Title: CCT3, T-complex protein 1 subunit gamma in Oryctolagus cuniculus

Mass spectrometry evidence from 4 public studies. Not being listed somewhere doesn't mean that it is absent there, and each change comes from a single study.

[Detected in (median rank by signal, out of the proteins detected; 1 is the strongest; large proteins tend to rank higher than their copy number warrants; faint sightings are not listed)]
- seminal plasma: rank 76 of 460 (1 study)
- heart left ventricle: rank 300 of 4300 (1 study)
- liver: rank 280 of 1100 (1 study)
- liver (Oryctolagus cuniculus with Rabbit haemorrhagic disease virus): rank 300 of 1200 (1 study)

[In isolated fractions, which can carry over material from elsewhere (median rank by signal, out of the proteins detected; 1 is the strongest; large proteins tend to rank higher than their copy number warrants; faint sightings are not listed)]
- brain, extracellular vesicles: rank 59 of 1600 (1 study)